Title: Os01g0367900, Probable chromatin-remodeling complex ATPase chain in Oryza sativa

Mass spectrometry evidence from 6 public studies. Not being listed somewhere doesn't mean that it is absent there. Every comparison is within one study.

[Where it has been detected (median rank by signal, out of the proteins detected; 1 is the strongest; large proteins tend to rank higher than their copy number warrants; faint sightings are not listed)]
- cultured cells: no. 520 of 1900 (1 study)
- leaf (Oryza sativa with Magnaporthe oryzae): no. 1600 of 2300 (1 study)
- shoot (Oryza sativa with Rhizoctonia solani): no. 2300 of 4300 (1 study)
- leaf: no. 3100 of 7500 (3 studies, 1000 to 4600)
- shoot: no. 2400 of 4300 (1 study)
- seed: no. 3800 of 6000 (1 study)

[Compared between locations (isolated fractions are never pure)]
- Oryza sativa; seed vs leaf: 1.6× lower (n=3)